Title: C3HC-type domain-containing protein (npp-27), Caenorhabditis elegans

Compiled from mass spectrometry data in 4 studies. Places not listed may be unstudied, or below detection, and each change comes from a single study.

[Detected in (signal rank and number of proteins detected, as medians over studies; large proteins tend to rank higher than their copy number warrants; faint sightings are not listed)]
  whole animal	no. 3400 of 5500 (2 studies, 3300 to 3500)

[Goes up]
  day 6 vs day 0, wild type [insoluble protein aggregates from Caenorhabditis elegans]: 1.8x (n=3)

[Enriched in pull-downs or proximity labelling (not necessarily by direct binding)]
  TurboID::NPP-14 pull-down vs TurboID::PIE-1 3'UTR control [TurboID proximity-labelling pull-downs from adult Caenorhabditis elegans]: 7.8x (n=3)